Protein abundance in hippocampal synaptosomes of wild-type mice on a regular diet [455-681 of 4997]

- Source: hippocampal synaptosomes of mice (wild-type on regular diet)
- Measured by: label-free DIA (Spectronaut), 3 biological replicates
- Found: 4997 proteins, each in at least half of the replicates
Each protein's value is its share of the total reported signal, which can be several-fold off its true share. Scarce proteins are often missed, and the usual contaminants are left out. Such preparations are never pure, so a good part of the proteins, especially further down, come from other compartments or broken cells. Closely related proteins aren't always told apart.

455. Lgi1 (Leucine-rich glioma-inactivated protein 1) [Q9JIA1]; 0.035%, known location: secreted and synapse
456. Dlgap3 (Disks large-associated protein 3) [Q6PFD5]; 0.035%, known location: cell membrane and postsynaptic density
457. Grin1 (Glutamate receptor ionotropic, NMDA 1) [P35438]; 0.034%, known location: cell membrane and postsynaptic cell membrane
458. Dync1h1 (Cytoplasmic dynein 1 heavy chain 1) [Q9JHU4]; 0.034%, known location: cytoplasm and cytoskeleton
459. Hbb-b1 (Hemoglobin subunit beta-1) [P02088]; 0.034%
460. Myo5a (Unconventional myosin-Va) [Q99104]; 0.034%
461. Ptges3 (Prostaglandin E synthase 3) [Q9R0Q7]; 0.034%, known location: cytoplasm
462. Ctnnb1 (Catenin beta-1) [Q02248]; 0.034%, known location: cytoplasm and nucleus
463. Akr1e2 (1,5-anhydro-D-fructose reductase) [Q9DCT1]; 0.034%, known location: cytoplasm
464. Cplx1 (Complexin-1) [P63040]; 0.034%, known location: cytoplasm and cytosol
465. Prkaca (cAMP-dependent protein kinase catalytic subunit alpha) [P05132]; 0.034%, known location: cytoplasm and cell membrane
466. Hgs (Hepatocyte growth factor-regulated tyrosine kinase substrate) [Q99LI8]; 0.034%, known location: cytoplasm and early endosome membrane
467. Prrt2 (Proline-rich transmembrane protein 2) [E9PUL5]; 0.034%, known location: cell membrane and presynaptic cell membrane
468. Pitpnb (Phosphatidylinositol transfer protein beta isoform) [P53811]; 0.033%, known location: Golgi and endoplasmic reticulum
469. Esd (S-formylglutathione hydrolase) [Q9R0P3]; 0.033%, known location: cytoplasm and cytoplasmic vesicle
470. Scrn1 (Secernin-1) [Q9CZC8]; 0.033%, known location: cytoplasm
471. Opa1 (Dynamin-like GTPase OPA1, mitochondrial) [P58281]; 0.033%, known location: mitochondrion
472. Ak4 (Adenylate kinase 4, mitochondrial) [Q9WUR9]; 0.033%, known location: mitochondrion
473. Psmd5 (26S proteasome non-ATPase regulatory subunit 5) [Q8BJY1]; 0.032%
474. Gnaz (Guanine nucleotide-binding protein G(z) subunit alpha) [O70443]; 0.032%, known location: membrane
475. Arpc4 (Actin-related protein 2/3 complex subunit 4) [P59999]; 0.032%, known location: cytoplasm and cytoskeleton
476. Wasf1 (Actin-binding protein WASF1) [Q8R5H6]; 0.032%, known location: cytoplasm and cytoskeleton
477. Gna11 (Guanine nucleotide-binding protein subunit alpha-11) [P21278]; 0.032%, known location: cell membrane and cytoplasm
478. Sgip1 (SH3-containing GRB2-like protein 3-interacting protein 1) [Q8VD37]; 0.032%, known location: membrane and clathrin-coated pit
479. Dynll2 (Dynein light chain 2, cytoplasmic) [Q9D0M5]; 0.032%, known location: cytoplasm and cytoskeleton
480. Erc2 (ERC protein 2) [Q6PH08]; 0.032%, known location: cytoplasm and synapse
481. Gria4 (Glutamate receptor 4) [Q9Z2W8]; 0.032%, known location: cell membrane and postsynaptic cell membrane
482. Ptprf (Receptor-type tyrosine-protein phosphatase F) [A2A8L5]; 0.031%, known location: membrane
483. Shank2 (SH3 and multiple ankyrin repeat domains protein 2) [Q80Z38]; 0.031%, known location: apical cell membrane and cytoplasm
484. Crym (Ketimine reductase mu-crystallin) [O54983]; 0.031%, known location: cytoplasm
485. Stip1 (Stress-induced-phosphoprotein 1) [Q60864]; 0.031%, known location: cytoplasm and nucleus
486. Arhgap1 (Rho GTPase-activating protein 1) [Q5FWK3]; 0.031%, known location: cytoplasm
487. Gria3 (Glutamate receptor 3) [Q9Z2W9]; 0.031%, known location: cell membrane and postsynaptic cell membrane
488. Myo18a (Unconventional myosin-XVIIIa) [Q9JMH9]; 0.031%, known location: Golgi and cytoplasm
489. Dynlrb1 (Dynein light chain roadblock-type 1) [P62627]; 0.031%, known location: cytoplasm and cytoskeleton
490. Tnr (Tenascin-R) [Q8BYI9]; 0.031%, known location: secreted and extracellular space
491. Akr1a1 (Aldo-keto reductase family 1 member A1) [Q9JII6]; 0.031%, known location: cytoplasm and cytosol
492. Rims1 (Regulating synaptic membrane exocytosis protein 1) [Q99NE5]; 0.031%, known location: cell membrane and synapse
493. Pclo (Protein piccolo) [Q9QYX7]; 0.031%, known location: presynaptic active zone
494. Ttyh1 (Protein tweety homolog 1) [Q9D3A9]; 0.031%, known location: cell membrane
495. Cct6a (T-complex protein 1 subunit zeta) [P80317]; 0.031%, known location: cytoplasm
496. Rtn3 (Reticulon-3) [Q9ES97]; 0.031%, known location: endoplasmic reticulum and Golgi
497. Cap2 (Adenylyl cyclase-associated protein 2) [Q9CYT6]; 0.031%, known location: cell membrane
498. Anxa5 (Annexin A5) [P48036]; 0.031%
499. Wdr7 (WD repeat-containing protein 7) [Q920I9]; 0.031%
500. Flot1 (Flotillin-1) [O08917]; 0.031%, known location: cell membrane and endosome
501. Asrgl1 (Isoaspartyl peptidase/L-asparaginase) [Q8C0M9]; 0.031%, known location: cytoplasm
502. Dnajc6 (Auxilin) [Q80TZ3]; 0.031%, known location: cytoplasmic vesicle and clathrin-coated vesicle
503. Map2k1 (Dual specificity mitogen-activated protein kinase kinase 1) [P31938]; 0.03%, known location: cytoplasm and cytoskeleton
504. Lin7c (Protein lin-7 homolog C) [O88952]; 0.03%, known location: cell membrane and basolateral cell membrane
505. Ndufa9 (NADH dehydrogenase [ubiquinone] 1 alpha subcomplex subunit 9, mitochondrial) [Q9DC69]; 0.03%, known location: mitochondrion
506. Dpysl5 (Dihydropyrimidinase-related protein 5) [Q9EQF6]; 0.03%, known location: cytoplasm
507. Vapb (Vesicle-associated membrane protein-associated protein B) [Q9QY76]; 0.03%, known location: endoplasmic reticulum
508. Pdxk (Pyridoxal kinase) [Q8K183]; 0.03%, known location: cytoplasm and cytosol
509. Plcb1 (1-phosphatidylinositol 4,5-bisphosphate phosphodiesterase beta-1) [Q9Z1B3]; 0.03%, known location: nucleus and cytoplasm
510. Ndufb6 (NADH dehydrogenase [ubiquinone] 1 beta subcomplex subunit 6) [Q3UIU2]; 0.03%, known location: mitochondrion
511. Cap1 (Adenylyl cyclase-associated protein 1) [P40124]; 0.03%, known location: cell membrane
512. Cpe (Carboxypeptidase E) [Q00493]; 0.03%, known location: cytoplasmic vesicle and secretory vesicle
513. Cct2 (T-complex protein 1 subunit beta) [P80314]; 0.03%, known location: cytoplasm
514. Stum (Protein stum homolog) [Q0VBF8]; 0.03%, known location: membrane
515. Pi4ka (Phosphatidylinositol 4-kinase alpha) [E9Q3L2]; 0.03%, known location: cytoplasm and cell membrane
516. Tubb2b (Tubulin beta-2B chain) [Q9CWF2]; 0.03%, known location: cytoplasm and cytoskeleton
517. Prkar2a (cAMP-dependent protein kinase type II-alpha regulatory subunit) [P12367]; 0.03%, known location: cytoplasm and cell membrane
518. Abi2 (Abl interactor 2) [P62484]; 0.03%, known location: cell projection and lamellipodium
519. Hsph1 (Heat shock protein 105 kDa) [Q61699]; 0.03%, known location: cytoplasm and nucleus
520. Cbr1 (Carbonyl reductase [NADPH] 1) [P48758]; 0.03%, known location: cytoplasm
521. Samm50 (Sorting and assembly machinery component 50 homolog) [Q8BGH2]; 0.03%, known location: mitochondrion and cytoplasm
522. Shank3 (SH3 and multiple ankyrin repeat domains protein 3) [Q4ACU6]; 0.03%, known location: cytoplasm and synapse
523. Scg2 (Secretogranin-2) [Q03517]; 0.03%, known location: secreted
524. Ndufb1 (NADH dehydrogenase [ubiquinone] 1 beta subcomplex subunit 1) [P0DN34]; 0.03%, known location: mitochondrion
525. Lancl2 (LanC-like protein 2) [Q9JJK2]; 0.029%, known location: nucleus and cytoplasm
526. Serpina1b (Alpha-1-antitrypsin 1-2) [P22599]; 0.029%, known location: secreted
527. Ppp2r2a (Serine/threonine-protein phosphatase 2A 55 kDa regulatory subunit B alpha isoform) [Q6P1F6]; 0.029%
528. Canx (Calnexin) [P35564]; 0.029%, known location: endoplasmic reticulum and mitochondrion
529. Pafah1b1 (Platelet-activating factor acetylhydrolase IB subunit beta) [P63005]; 0.029%, known location: cytoplasm and cytoskeleton
530. Nckap1 (Nck-associated protein 1) [P28660]; 0.029%, known location: cell membrane and cell projection
531. Sh3glb2 (Endophilin-B2) [Q8R3V5]; 0.029%, known location: cytoplasm
532. Ppp1cc (Serine/threonine-protein phosphatase PP1-gamma catalytic subunit) [P63087]; 0.029%, known location: cytoplasm and nucleus
533. Gng3 (Guanine nucleotide-binding protein G(I)/G(S)/G(O) subunit gamma-3) [P63216]; 0.029%, known location: cell membrane
534. Arpc2 (Actin-related protein 2/3 complex subunit 2) [Q9CVB6]; 0.029%, known location: cytoplasm and cytoskeleton
535. Myl6 (Myosin light polypeptide 6) [Q60605]; 0.029%
536. Usp5 (Ubiquitin carboxyl-terminal hydrolase 5) [P56399]; 0.029%, known location: cytoplasm and stress granule
537. Hint2 (Adenosine 5'-monophosphoramidase HINT2) [Q9D0S9]; 0.029%, known location: mitochondrion
538. Cct7 (T-complex protein 1 subunit eta) [P80313]; 0.029%, known location: cytoplasm
539. Epb41l2 (Band 4.1-like protein 2) [O70318]; 0.028%, known location: cytoplasm and cytoskeleton
540. Iqsec2 (IQ motif and SEC7 domain-containing protein 2) [Q5DU25]; 0.028%, known location: cytoplasm
541. Atp6v1f (V-type proton ATPase subunit F) [Q9D1K2]; 0.028%, known location: cytoplasmic vesicle and secretory vesicle
542. Cd81 (CD81 antigen) [P35762]; 0.028%, known location: cell membrane and basolateral cell membrane
543. Dmxl2 (DmX-like protein 2) [Q8BPN8]; 0.028%, known location: cytoplasmic vesicle and secretory vesicle
544. Gnai2 (Guanine nucleotide-binding protein G(i) subunit alpha-2) [P08752]; 0.028%, known location: cytoplasm and cytoskeleton
545. Arpc5l (Actin-related protein 2/3 complex subunit 5-like protein) [Q9D898]; 0.028%, known location: cytoplasm and cytoskeleton
546. Ndufs7 (NADH dehydrogenase [ubiquinone] iron-sulfur protein 7, mitochondrial) [Q9DC70]; 0.028%, known location: mitochondrion
547. Tpm3 (Tropomyosin alpha-3 chain) [P21107]; 0.028%, known location: cytoplasm and cytoskeleton
548. Fabp5 (Fatty acid-binding protein 5) [Q05816]; 0.028%, known location: cytoplasm and nucleus
549. Afg3l2 (Mitochondrial inner membrane m-AAA protease component AFG3L2) [Q8JZQ2]; 0.028%, known location: mitochondrion
550. Skt (Sickle tail protein) [A2AQ25]; 0.028%, known location: cytoplasm and cytoskeleton
551. Arfgap1 (ADP-ribosylation factor GTPase-activating protein 1) [Q9EPJ9]; 0.028%, known location: cytoplasm and Golgi
552. Cd200 (OX-2 membrane glycoprotein) [O54901]; 0.028%, known location: cell membrane
553. Add2 (Beta-adducin) [Q9QYB8]; 0.027%, known location: cytoplasm and cytoskeleton
554. Rdx (Radixin) [P26043]; 0.027%, known location: cell membrane and cytoplasm
555. Akr1b1 (Aldo-keto reductase family 1 member B1) [P45376]; 0.027%, known location: cytoplasm
556. Ndufa12 (NADH dehydrogenase [ubiquinone] 1 alpha subcomplex subunit 12) [Q7TMF3]; 0.027%, known location: mitochondrion
557. Mpp2 (MAGUK p55 subfamily member 2) [Q9WV34]; 0.027%, known location: cell projection and dendrite
558. Gria1 (Glutamate receptor 1) [P23818]; 0.027%, known location: cell membrane and endoplasmic reticulum
559. Cfl2 (Cofilin-2) [P45591]; 0.027%, known location: nucleus and cytoplasm
560. Letm1 (Mitochondrial proton/calcium exchanger protein) [Q9Z2I0]; 0.027%, known location: mitochondrion
561. Rab14 (Ras-related protein Rab-14) [Q91V41]; 0.027%, known location: recycling endosome and early endosome membrane
562. Cyb5b (Cytochrome b5 type B) [Q9CQX2]; 0.027%, known location: mitochondrion
563. Dmtn (Dematin) [Q9WV69]; 0.027%, known location: cytoplasm and cytosol
564. Actr3b (Actin-related protein 3B) [Q641P0]; 0.027%, known location: cytoplasm and cytoskeleton
565. Ndrg3 (Protein NDRG3) [Q9QYF9]; 0.027%
566. Coro1c (Coronin-1C) [Q9WUM4]; 0.027%, known location: cell membrane and cell projection
567. Ube2v1 (Ubiquitin-conjugating enzyme E2 variant 1) [Q9CZY3]; 0.027%, known location: nucleus
568. Cpne5 (Copine-5) [Q8JZW4]; 0.027%, known location: perikaryon and cell projection
569. Ppp1cb (Serine/threonine-protein phosphatase PP1-beta catalytic subunit) [P62141]; 0.026%, known location: cytoplasm and nucleus
570. Mff (Mitochondrial fission factor) [Q6PCP5]; 0.026%, known location: mitochondrion and peroxisome
571. Otub1 (Ubiquitin thioesterase OTUB1) [Q7TQI3]; 0.026%, known location: cytoplasm
572. C1qbp (Complement component 1 Q subcomponent-binding protein, mitochondrial) [O35658]; 0.026%, known location: mitochondrion and nucleus
573. Ndufv3 (NADH dehydrogenase [ubiquinone] flavoprotein 3, mitochondrial) [Q8BK30]; 0.026%, known location: mitochondrion
574. Mgll (Monoglyceride lipase) [O35678]; 0.026%, known location: cytoplasm and cytosol
575. Anxa6 (Annexin A6) [P14824]; 0.026%, known location: cytoplasm and melanosome
576. Slc32a1 (Vesicular inhibitory amino acid transporter) [O35633]; 0.026%, known location: cytoplasmic vesicle membrane and presynapse
577. Ahsa1 (Activator of 90 kDa heat shock protein ATPase homolog 1) [Q8BK64]; 0.026%, known location: cytoplasm and cytosol
578. Ndufb5 (NADH dehydrogenase [ubiquinone] 1 beta subcomplex subunit 5, mitochondrial) [Q9CQH3]; 0.026%, known location: mitochondrion
579. Npepps (Puromycin-sensitive aminopeptidase) [Q11011]; 0.026%, known location: cytoplasm and cytosol
580. Cul5 (Cullin-5) [Q9D5V5]; 0.026%, known location: nucleus
581. Adgrb1 (Adhesion G protein-coupled receptor B1) [Q3UHD1]; 0.026%, known location: cell membrane and cell projection
582. Myl6b (Myosin light chain 6B) [Q8CI43]; 0.026%
583. Iars2 (Isoleucine--tRNA ligase, mitochondrial) [Q8BIJ6]; 0.026%, known location: mitochondrion
584. Ctnna1 (Catenin alpha-1) [P26231]; 0.026%, known location: cytoplasm and cytoskeleton
585. Ndufs8 (NADH dehydrogenase [ubiquinone] iron-sulfur protein 8, mitochondrial) [Q8K3J1]; 0.026%, known location: mitochondrion
586. Mcu (Calcium uniporter protein, mitochondrial) [Q3UMR5]; 0.026%, known location: mitochondrion
587. Ppfia3 (Liprin-alpha-3) [P60469]; 0.026%, known location: cytoplasm and cytoplasmic vesicle
588. Maoa (Amine oxidase [flavin-containing] A) [Q64133]; 0.026%, known location: mitochondrion
589. Gpr37l1 (G-protein coupled receptor 37-like 1) [Q99JG2]; 0.026%, known location: cell membrane and cell projection
590. Rab3c (Ras-related protein Rab-3C) [P62823]; 0.026%, known location: cell membrane
591. Kif2a (Kinesin-like protein KIF2A) [P28740]; 0.026%, known location: cytoplasm and cytoskeleton
592. Ppa1 (Inorganic pyrophosphatase) [Q9D819]; 0.026%, known location: cytoplasm
593. Ndufs6 (NADH dehydrogenase [ubiquinone] iron-sulfur protein 6, mitochondrial) [P52503]; 0.026%, known location: mitochondrion
594. Tmem30a (Cell cycle control protein 50A) [Q8VEK0]; 0.026%, known location: membrane and cell membrane
595. Rhot1 (Mitochondrial Rho GTPase 1) [Q8BG51]; 0.025%, known location: mitochondrion
596. Cpne6 (Copine-6) [Q9Z140]; 0.025%, known location: cytoplasm and cell membrane
597. Cmpk1 (UMP-CMP kinase) [Q9DBP5]; 0.025%, known location: nucleus and cytoplasm
598. Cacng8 (Voltage-dependent calcium channel gamma-8 subunit) [Q8VHW2]; 0.025%, known location: cell membrane and postsynaptic density membrane
599. Pcmt1 (Protein-L-isoaspartate(D-aspartate) O-methyltransferase) [P23506]; 0.025%, known location: cytoplasm and cytosol
600. Cntnap1 (Contactin-associated protein 1) [O54991]; 0.025%, known location: membrane and cell junction
601. Pea15 (Astrocytic phosphoprotein PEA-15) [Q62048]; 0.025%, known location: cytoplasm
602. Lingo1 (Leucine-rich repeat and immunoglobulin-like domain-containing nogo receptor-interacting protein 1) [Q9D1T0]; 0.025%, known location: cell membrane
603. Gnas (Guanine nucleotide-binding protein G(s) subunit alpha isoforms short) [P63094]; 0.025%, known location: cell membrane
604. Gmfb (Glia maturation factor beta) [Q9CQI3]; 0.025%
605. Ap3b2 (AP-3 complex subunit beta-2) [Q9JME5]; 0.025%, known location: cytoplasmic vesicle and clathrin-coated vesicle membrane
606. Tubb1 (Tubulin beta-1 chain) [A2AQ07]; 0.025%, known location: cytoplasm and cytoskeleton
607. Aldh1l1 (Cytosolic 10-formyltetrahydrofolate dehydrogenase) [Q8R0Y6]; 0.025%, known location: cytoplasm and cytosol
608. Abi1 (Abl interactor 1) [Q8CBW3]; 0.025%, known location: cytoplasm and nucleus
609. Hsd17b10 (3-hydroxyacyl-CoA dehydrogenase type-2) [O08756]; 0.025%, known location: mitochondrion
610. Hba (Hemoglobin subunit alpha) [P01942]; 0.024%
611. Prrt3 (Proline-rich transmembrane protein 3) [Q6PE13]; 0.024%, known location: membrane
612. Pfkp (ATP-dependent 6-phosphofructokinase, platelet type) [Q9WUA3]; 0.024%, known location: cytoplasm
613. Pkp4 (Plakophilin-4) [Q68FH0]; 0.024%, known location: cell junction and desmosome
614. Etfa (Electron transfer flavoprotein subunit alpha, mitochondrial) [Q99LC5]; 0.024%, known location: mitochondrion
615. Akap5 (A-kinase anchor protein 5) [D3YVF0]; 0.024%, known location: postsynaptic recycling endosome membrane and cell projection
616. Actr2 (Actin-related protein 2) [P61161]; 0.024%, known location: cytoplasm and cytoskeleton
617. Rgs7 (Regulator of G-protein signaling 7) [O54829]; 0.024%, known location: cytoplasm and cytosol
618. Enah (Protein enabled homolog) [Q03173]; 0.024%, known location: cytoplasm and cytoskeleton
619. Rala (Ras-related protein Ral-A) [P63321]; 0.024%, known location: cell membrane and cleavage furrow
620. Lonp1 (Lon protease homolog, mitochondrial) [Q8CGK3]; 0.024%, known location: mitochondrion
621. Chchd3 (MICOS complex subunit Mic19) [Q9CRB9]; 0.024%, known location: mitochondrion and cytoplasm
622. Idh1 (Isocitrate dehydrogenase [NADP] cytoplasmic) [O88844]; 0.024%, known location: cytoplasm and cytosol
623. Ncam2 (Neural cell adhesion molecule 2) [O35136]; 0.024%, known location: cell membrane
624. Wdr13 (WD repeat-containing protein 13) [Q91V09]; 0.024%, known location: nucleus
625. Mrpl17 (Large ribosomal subunit protein bL17m) [Q9D8P4]; 0.024%, known location: mitochondrion
626. Hsp90b1 (Endoplasmin) [P08113]; 0.024%, known location: endoplasmic reticulum and sarcoplasmic reticulum lumen
627. Cndp2 (Cytosolic non-specific dipeptidase) [Q9D1A2]; 0.023%, known location: cytoplasm
628. Rasal1 (RasGAP-activating-like protein 1) [Q9Z268]; 0.023%
629. Flot2 (Flotillin-2) [Q60634]; 0.023%, known location: cell membrane and membrane
630. Plpp3 (Phospholipid phosphatase 3) [Q99JY8]; 0.023%, known location: cell membrane and basolateral cell membrane
631. Ubr4 (E3 ubiquitin-protein ligase UBR4) [A2AN08]; 0.023%, known location: cytoplasm and cytoskeleton
632. Acp1 (Low molecular weight phosphotyrosine protein phosphatase) [Q9D358]; 0.023%, known location: cytoplasm
633. Gng12 (Guanine nucleotide-binding protein G(I)/G(S)/G(O) subunit gamma-12) [Q9DAS9]; 0.023%, known location: cell membrane
634. Kcnma1 (Calcium-activated potassium channel subunit alpha-1) [Q08460]; 0.023%, known location: cell membrane
635. Dlgap2 (Disks large-associated protein 2) [Q8BJ42]; 0.023%, known location: cell membrane and postsynaptic density
636. Tom1l2 (TOM1-like protein 2) [Q5SRX1]; 0.023%
637. Hapln1 (Hyaluronan and proteoglycan link protein 1) [Q9QUP5]; 0.023%, known location: secreted and extracellular space
638. Pak1 (Serine/threonine-protein kinase PAK 1) [O88643]; 0.023%, known location: cytoplasm and cell junction
639. Slc6a17 (Sodium-dependent neutral amino acid transporter SLC6A17) [Q8BJI1]; 0.023%, known location: cytoplasmic vesicle and secretory vesicle
640. Bphl (Serine hydrolase BPHL) [Q8R164]; 0.023%, known location: mitochondrion
641. Prkar2b (cAMP-dependent protein kinase type II-beta regulatory subunit) [P31324]; 0.023%, known location: cytoplasm and cell membrane
642. Prkca (Protein kinase C alpha type) [P20444]; 0.023%, known location: cytoplasm and cell membrane
643. Hadha (Trifunctional enzyme subunit alpha, mitochondrial) [Q8BMS1]; 0.023%, known location: mitochondrion
644. Sfxn5 (Sideroflexin-5) [Q925N0]; 0.023%, known location: mitochondrion
645. Grin2b (Glutamate receptor ionotropic, NMDA 2B) [Q01097]; 0.023%, known location: cell membrane and postsynaptic cell membrane
646. Mink1 (Misshapen-like kinase 1) [Q9JM52]; 0.023%, known location: cytoplasm and postsynaptic density
647. Cct3 (T-complex protein 1 subunit gamma) [P80318]; 0.023%, known location: cytoplasm
648. Nptx1 (Neuronal pentraxin-1) [Q62443]; 0.023%, known location: secreted and cytoplasmic vesicle
649. Snx12 (Sorting nexin-12) [O70493]; 0.023%, known location: membrane
650. Cck (Cholecystokinin) [P09240]; 0.023%, known location: secreted
651. Nptxr (Neuronal pentraxin receptor) [Q99J85]; 0.023%, known location: membrane
652. Caskin1 (Caskin-1) [Q6P9K8]; 0.023%, known location: cytoplasm
653. Dnaja2 (DnaJ homolog subfamily A member 2) [Q9QYJ0]; 0.023%, known location: membrane
654. Ctsd (Cathepsin D) [P18242]; 0.022%, known location: lysosome and melanosome
655. Oxr1 (Oxidation resistance protein 1) [Q4KMM3]; 0.022%, known location: mitochondrion and nucleus
656. Pura (Transcriptional activator protein Pur-alpha) [P42669]; 0.022%, known location: nucleus
657. Atp1b3 (Sodium/potassium-transporting ATPase subunit beta-3) [P97370]; 0.022%, known location: apical cell membrane and basolateral cell membrane
658. Lgalsl (Galectin-related protein) [Q8VED9]; 0.022%
659. Numbl (Numb-like protein) [O08919]; 0.022%, known location: cytoplasm
660. Ubl7 (Ubiquitin-like protein 7) [Q91W67]; 0.022%
661. Map4 (Microtubule-associated protein 4) [P27546]; 0.022%, known location: cytoplasm and cytoskeleton
662. Kcnab2 (Voltage-gated potassium channel subunit beta-2) [P62482]; 0.022%, known location: cytoplasm and membrane
663. Ndufb9 (NADH dehydrogenase [ubiquinone] 1 beta subcomplex subunit 9) [Q9CQJ8]; 0.022%, known location: mitochondrion
664. Idh2 (Isocitrate dehydrogenase [NADP], mitochondrial) [P54071]; 0.022%, known location: mitochondrion
665. Pafah1b2 (Platelet-activating factor acetylhydrolase IB subunit alpha2) [Q61206]; 0.022%, known location: cytoplasm
666. Myl12b (Myosin regulatory light chain 12B) [Q3THE2]; 0.022%
667. Hadhb (Trifunctional enzyme subunit beta, mitochondrial) [Q99JY0]; 0.022%, known location: mitochondrion and endoplasmic reticulum
668. Sptb (Spectrin beta chain, erythrocytic) [P15508]; 0.022%, known location: cytoplasm and cytoskeleton
669. Gfap (Glial fibrillary acidic protein) [P03995]; 0.022%, known location: cytoplasm
670. Vta1 (Vacuolar protein sorting-associated protein VTA1 homolog) [Q9CR26]; 0.022%, known location: cytoplasm and endosome membrane
671. Ptprs (Receptor-type tyrosine-protein phosphatase S) [B0V2N1]; 0.022%, known location: cell membrane and cell projection
672. Ndufb2 (NADH dehydrogenase [ubiquinone] 1 beta subcomplex subunit 2, mitochondrial) [Q9CPU2]; 0.022%, known location: mitochondrion
673. Slc8a1 (Sodium/calcium exchanger 1) [P70414]; 0.021%, known location: cell membrane
674. Kalrn (Kalirin) [A2CG49]; 0.021%, known location: cytoplasm and cytoskeleton
675. Tcp1 (T-complex protein 1 subunit alpha) [P11983]; 0.021%, known location: cytoplasm and cytosol
676. Cadm1 (Cell adhesion molecule 1) [Q8R5M8]; 0.021%, known location: cell membrane and synaptic cell membrane
677. Aldh1b1 (Aldehyde dehydrogenase X, mitochondrial) [Q9CZS1]; 0.021%, known location: mitochondrion
678. Vat1l (Synaptic vesicle membrane protein VAT-1 homolog-like) [Q80TB8]; 0.021%
679. Tmod2 (Tropomodulin-2) [Q9JKK7]; 0.021%, known location: cytoplasm and cytoskeleton
680. Dlgap4 (Disks large-associated protein 4) [B1AZP2]; 0.021%, known location: membrane
681. Add3 (Gamma-adducin) [Q9QYB5]; 0.021%, known location: cytoplasm and cytoskeleton